Chaetomium thermophilum 6,7-dimethyl-8-ribityllumazine synthase (CTHT_0010210)

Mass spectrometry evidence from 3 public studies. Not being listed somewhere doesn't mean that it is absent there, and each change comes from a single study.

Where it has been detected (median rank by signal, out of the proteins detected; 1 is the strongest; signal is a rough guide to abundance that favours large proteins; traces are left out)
  cultured cells  #1000 of 5000 (1 study)
  mycelium  #2100 of 3700 (1 study)

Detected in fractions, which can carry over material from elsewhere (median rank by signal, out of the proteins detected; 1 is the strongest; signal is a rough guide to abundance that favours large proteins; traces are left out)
  cultured cells, high-molecular-weight SEC fractions  #190 of 3000 (1 study)